## SEPTIN8, Septin, Macaca mulatta

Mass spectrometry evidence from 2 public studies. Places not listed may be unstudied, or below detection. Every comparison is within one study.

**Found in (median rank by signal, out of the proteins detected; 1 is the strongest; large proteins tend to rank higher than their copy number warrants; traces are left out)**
* aortic arch | rank 320 of 4800 (1 study)
* lung | rank 380 of 6200 (1 study)
* femoral artery | rank 320 of 3500 (1 study)
* dorsolateral prefrontal cortex | rank 200 of 1100 (1 study)
* entorhinal cortex | rank 230 of 1300 (1 study)
* stomach | rank 580 of 6600 (1 study)
* primary visual cortex | rank 260 of 1200 (1 study)
* cecum | rank 620 of 6500 (1 study)
* adrenal gland | rank 660 of 7100 (1 study)
* uterus | rank 580 of 4800 (1 study)
* ileocecum | rank 690 of 5300 (1 study)
* fallopian tube | rank 1200 of 6400 (1 study)
* carotid artery | rank 1200 of 4500 (1 study)
* duodenum | rank 1400 of 5900 (1 study)
* spleen | rank 1800 of 6400 (1 study)
* ovary | rank 1600 of 4400 (1 study)
* pituitary gland | rank 2000 of 7200 (1 study)
* femoral vein | rank 1400 of 3300 (1 study)
* thyroid gland | rank 1900 of 5000 (1 study)
* pancreas | rank 2300 of 5300 (1 study)
* facial skin | rank 1900 of 3400 (1 study)
* liver | rank 2400 of 4900 (1 study)
* thymus | rank 4200 of 6800 (1 study)